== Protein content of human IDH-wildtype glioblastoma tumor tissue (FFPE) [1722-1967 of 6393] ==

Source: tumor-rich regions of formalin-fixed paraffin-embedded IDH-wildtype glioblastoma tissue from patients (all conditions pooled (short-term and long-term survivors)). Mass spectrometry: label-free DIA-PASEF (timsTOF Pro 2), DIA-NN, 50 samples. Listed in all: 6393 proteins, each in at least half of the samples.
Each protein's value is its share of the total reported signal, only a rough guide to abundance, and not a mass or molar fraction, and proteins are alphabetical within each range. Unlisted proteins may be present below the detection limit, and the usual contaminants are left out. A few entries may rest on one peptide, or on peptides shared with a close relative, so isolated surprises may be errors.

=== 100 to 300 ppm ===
Acetyl-CoA carboxylase 1 (ACACA); Aldehyde dehydrogenase X, mitochondrial (ALDH1B1); Amphiphysin (AMPH); Apolipoprotein C-III (APOC3); ADP-ribosylation factor 6 (ARF6); ADP-ribosylation factor-like protein 8B (ARL8B); ATPase family AAA domain-containing protein 3A (ATAD3A); Barrier-to-autointegration factor (BANF1); 2-oxoisovalerate dehydrogenase subunit alpha, mitochondrial (BCKDHA); C9orf64; Copper chaperone for superoxide dismutase (CCS).
CUGBP Elav-like family member 2 (CELF2); COP9 signalosome complex subunit 8 (COPS8); Cleavage stimulation factor subunit 2 (CSTF2); L-xylulose reductase (DCXR); ATP-dependent RNA helicase DHX30 (DHX30); 5-hydroxymethyl-dUMP N-hydrolase (DNPH1); EH domain-containing protein 4 (EHD4); Interferon-induced, double-stranded RNA-activated protein kinase (EIF2AK2); Enolase-phosphatase E1 (ENOPH1); Extended synaptotagmin-2 (ESYT2); GH3 domain-containing protein (GHDC).
Guanine nucleotide-binding protein G(I)/G(S)/G(O) subunit gamma-7 (GNG7); Platelet glycoprotein Ib beta chain (GP1BB); High mobility group protein B2 (HMGB2); Heat shock protein 105 kDa (HSPH1); Insulin-like growth factor 2 mRNA-binding protein 2 (IGF2BP2); Ras GTPase-activating-like protein IQGAP3 (IQGAP3); MPP6; C-type mannose receptor 2 (MRC2); Metastasis-associated protein MTA2 (MTA2); Myosin-IIIb (MYO3B); NADH dehydrogenase [ubiquinone] 1 beta subcomplex subunit 10 (NDUFB10).
NADH dehydrogenase [ubiquinone] iron-sulfur protein 8, mitochondrial (NDUFS8); NudC domain-containing protein 2 (NUDCD2); Nuclear pore membrane glycoprotein 210 (NUP210); Phosphatidylinositol 5-phosphate 4-kinase type-2 gamma (PIP4K2C); Procollagen-lysine,2-oxoglutarate 5-dioxygenase 1 (PLOD1); Guanine nucleotide-exchange factor SEC12 (PREB); Proteasome subunit beta type-5 (PSMB5); Rab-like protein 6 (RABL6); RNA-binding protein 15 (RBM15); N-sulphoglucosamine sulphohydrolase (SGSH); Sialate O-acetylesterase (SIAE).
Solute carrier family 12 member 9 (SLC12A9); Small integral membrane protein 20 (SMIM20); Sorting nexin-12 (SNX12); Signal transducer and activator of transcription 3 (STAT3); Serine/threonine-protein kinase 4 (STK4); Succinate--CoA ligase [ADP-forming] subunit beta, mitochondrial (SUCLA2); Synaptotagmin-1 (SYT1); TBC1 domain family member 9B (TBC1D9B); TCEB1; Thimet oligopeptidase (THOP1); Tetratricopeptide repeat protein 1 (TTC1).
WD repeat-containing protein 37 (WDR37); Tyrosine-protein kinase Yes (YES1); BUB3-interacting and GLEBS motif-containing protein ZNF207 (ZNF207).

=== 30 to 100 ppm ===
2022-09-04; ATP-binding cassette sub-family F member 1 (ABCF1); ATP-binding cassette sub-family F member 2 (ABCF2); Acetyl-CoA acetyltransferase, cytosolic (ACAT2); Peroxisomal acyl-coenzyme A oxidase 1 (ACOX1); Actin-like protein 6A (ACTL6A); Alpha-actinin-2 (ACTN2); Beta-centractin (ACTR1B); Alpha-1,3/1,6-mannosyltransferase ALG2 (ALG2); Annexin A3 (ANXA3); MICOS complex subunit MIC26 (APOO); Amyloid-beta precursor protein (APP); Arf-GAP with Rho-GAP domain, ANK repeat and PH domain-containing protein 1 (ARAP1); ADP-ribosylation factor-like protein 2 (ARL2); Argininosuccinate lyase (ASL); Ubiquitin-like modifier-activating enzyme ATG7 (ATG7); Endoplasmic reticulum transmembrane helix translocase (ATP13A1); Probable phospholipid-transporting ATPase IIA (ATP9A); Ataxin-2-like protein (ATXN2L); BAG family molecular chaperone regulator 3 (BAG3); Pre-mRNA-splicing factor SPF27 (BCAS2); UPF0696 protein C11orf68 (C11orf68); CASC4.
Chromobox protein homolog 3 (CBX3); CD276 antigen (CD276); Phosphatidate cytidylyltransferase 2 (CDS2); Centrosomal protein of 164 kDa (CEP164); Centrosomal protein of 170 kDa (CEP170); Centrosomal protein of 290 kDa (CEP290); Protein canopy homolog 4 (CNPY4); Collagen alpha-1(XII) chain (COL12A1); Coatomer subunit epsilon (COPE); Coatomer subunit gamma-2 (COPG2); COP9 signalosome complex subunit 6 (COPS6); Catenin delta-2 (CTNND2); Cullin-3 (CUL3); Dystroglycan 1 (DAG1); m7GpppX diphosphatase (DCPS); Probable ATP-dependent RNA helicase DDX23 (DDX23); DNA fragmentation factor subunit alpha (DFFA); DnaJ homolog subfamily A member 3, mitochondrial (DNAJA3); Dynein light chain roadblock-type 1 (DYNLRB1); Ethylmalonyl-CoA decarboxylase (ECHDC1); Early endosome antigen 1 (EEA1); EH domain-containing protein 1 (EHD1); EH domain-containing protein 2 (EHD2).
Eukaryotic translation initiation factor 3 subunit I (EIF3I); Eukaryotic translation initiation factor 3 subunit L (EIF3L); Emerin (EMD); Echinoderm microtubule-associated protein-like 4 (EML4); Epsin-1 (EPN1); Protein FAM162A (FAM162A); Galactose mutarotase (GALM); Polypeptide N-acetylgalactosaminyltransferase 2 (GALNT2); Elongation factor G, mitochondrial (GFM1); Gamma-glutamyl hydrolase (GGH); ARF GTPase-activating protein GIT1 (GIT1); Beta-galactosidase (GLB1); Glutaredoxin-3 (GLRX3); GMP synthase [glutamine-hydrolyzing] (GMPS); Guanine nucleotide-binding protein subunit beta-4 (GNB4); Nucleolar GTP-binding protein 2 (GNL2); Gephyrin (GPHN); Glycogen synthase kinase-3 beta (GSK3B); Glutathione S-transferase Mu 2 (GSTM2); Glutathione S-transferase theta-1 (GSTT1); Guanylate kinase (GUK1); Glycogen [starch] synthase, liver (GYS2); H1FX.
Beta-hexosaminidase subunit alpha (HEXA); HLA class II histocompatibility antigen, DP beta 1 chain (HLA-DPB1); HN1L; Heterogeneous nuclear ribonucleoprotein U-like protein 2 (HNRNPUL2); (3R)-3-hydroxyacyl-CoA dehydrogenase (HSD17B8); Isoamyl acetate-hydrolyzing esterase 1 homolog (IAH1); Isocitrate dehydrogenase [NAD] subunit beta, mitochondrial (IDH3B); Interferon-induced 35 kDa protein (IFI35); IGJ; Importin-4 (IPO4); Inositol-3-phosphate synthase 1 (ISYNA1); Integrin beta-4 (ITGB4); Kinesin-like protein KIF1A (KIF1A); La-related protein 1 (LARP1); Delta(14)-sterol reductase LBR (LBR); Protein lin-7 homolog A (LIN7A); Alpha-2-macroglobulin receptor-associated protein (LRPAP1); Leukotriene C4 synthase (LTC4S); Lysophospholipase-like protein 1 (LYPLAL1); Leucine zipper transcription factor-like protein 1 (LZTFL1); Microtubule-associated protein 6 (MAP6); DNA replication licensing factor MCM5 (MCM5); Matrix metalloproteinase-14 (MMP14).
Matrix metalloproteinase-9 (MMP9); Mitochondrial carrier homolog 1 (MTCH1); Myotubularin-related protein 11 (MTMR11); Methionine synthase (MTR); Interferon-induced GTP-binding protein Mx1 (MX1); Unconventional myosin-Ic (MYO1C); Unconventional myosin-VI (MYO6); N-alpha-acetyltransferase 60 (NAA60); Gamma-soluble NSF attachment protein (NAPG); NADH dehydrogenase [ubiquinone] 1 alpha subcomplex subunit 10, mitochondrial (NDUFA10); NADH dehydrogenase [ubiquinone] 1 beta subcomplex subunit 5, mitochondrial (NDUFB5); NADH dehydrogenase [ubiquinone] iron-sulfur protein 7, mitochondrial (NDUFS7); Adaptin ear-binding coat-associated protein 1 (NECAP1); Adaptin ear-binding coat-associated protein 2 (NECAP2); Neudesin (NENF); NHL repeat-containing protein 2 (NHLRC2); NHP2L1; Omega-amidase NIT2 (NIT2); 28S rRNA (cytosine(4447)-C(5))-methyltransferase (NOP2); Nuclear migration protein nudC (NUDC); Diphosphoinositol polyphosphate phosphohydrolase 1 (NUDT3); ADP-sugar pyrophosphatase (NUDT5); Oxysterol-binding protein-related protein 8 (OSBPL8).
Deubiquitinase OTUD6B (OTUD6B); Pterin-4-alpha-carbinolamine dehydratase (PCBD1); ProSAAS (PCSK1N); Ethanolamine-phosphate cytidylyltransferase (PCYT2); Programmed cell death protein 10 (PDCD10); PDZ and LIM domain protein 2 (PDLIM2); PDZ and LIM domain protein 3 (PDLIM3); Serine/threonine-protein phosphatase PGAM5, mitochondrial (PGAM5); Phosphorylase b kinase gamma catalytic chain, skeletal muscle/heart isoform (PHKG1); Phosphatidylinositol transfer protein alpha isoform (PITPNA); Phosphatidylinositol transfer protein beta isoform (PITPNB); Presequence protease, mitochondrial (PITRM1); Plasminogen receptor (KT) (PLGRKT); Mitochondrial-processing peptidase subunit beta (PMPCB); GDP-fucose protein O-fucosyltransferase 1 (POFUT1); POLR1D; Protein phosphatase 1 regulatory subunit 12A (PPP1R12A); Phostensin (PPP1R18); cAMP-dependent protein kinase catalytic subunit beta (PRKACB); 5'-AMP-activated protein kinase subunit gamma-1 (PRKAG1); U4/U6 small nuclear ribonucleoprotein Prp31 (PRPF31); Phosphoribosyl pyrophosphate synthase-associated protein 1 (PRPSAP1); Myeloblastin (PRTN3).
Prostaglandin reductase 1 (PTGR1); Prostaglandin G/H synthase 1 (PTGS1); Tyrosine-protein phosphatase non-receptor type 23 (PTPN23); Nicotinate-nucleotide pyrophosphorylase [carboxylating] (QPRT); Ras-related protein Rab-8A (RAB8A); Guanine nucleotide exchange factor MSS4 (RABIF); E3 ubiquitin-protein ligase RAD18 (RAD18); Reticulocalbin-2 (RCN2); Transcription factor p65 (RELA); Mitochondrial Rho GTPase 1 (RHOT1); RNA-binding protein with serine-rich domain 1 (RNPS1); Replication protein A 70 kDa DNA-binding subunit (RPA1); Large ribosomal subunit protein eL30 (RPL30); Large ribosomal subunit protein eL38 (RPL38); Regulation of nuclear pre-mRNA domain-containing protein 1B (RPRD1B); SUMO-activating enzyme subunit 1 (SAE1); Secretogranin-2 (SCG2); Serpin B9 (SERPINB9); Endophilin-A1 (SH3GL2); Mitochondrial glutamate carrier 1 (SLC25A22); ADP/ATP translocase 3 (SLC25A6); SWI/SNF-related matrix-associated actin-dependent regulator of chromatin subfamily A member 5 (SMARCA5); Clathrin coat assembly protein AP180 (SNAP91).
SNARE-associated protein Snapin (SNAPIN); U2 small nuclear ribonucleoprotein A' (SNRPA1); Serine/arginine-rich splicing factor 2 (SRSF2); Synaptophysin (SYP); Thromboxane-A synthase (TBXAS1); TCEB2; Tight junction protein 2 (TJP2); Protein lifeguard 3 (TMBIM1); Target of Myb1 membrane trafficking protein (TOM1); Mitochondrial import receptor subunit TOM22 homolog (TOMM22); TP53-binding protein 1 (TP53BP1); Nucleoprotein TPR (TPR); E3 ubiquitin/ISG15 ligase TRIM25 (TRIM25); UDP-N-acetylhexosamine pyrophosphorylase-like protein 1 (UAP1L1); SUMO-activating enzyme subunit 2 (UBA2); Ubiquitin domain-containing protein UBFD1 (UBFD1); Nucleolar transcription factor 1 (UBTF); Vasodilator-stimulated phosphoprotein (VASP); Vitamin K epoxide reductase complex subunit 1-like protein 1 (VKORC1L1); Vacuolar protein sorting-associated protein 45 (VPS45); Vacuolar protein sorting-associated protein 4A (VPS4A); Vesicle transport through interaction with t-SNAREs homolog 1B (VTI1B); WD repeat-containing protein 18 (WDR18).
WD repeat-containing protein 91 (WDR91); WDR96; Exportin-7 (XPO7); 5'-3' exoribonuclease 2 (XRN2).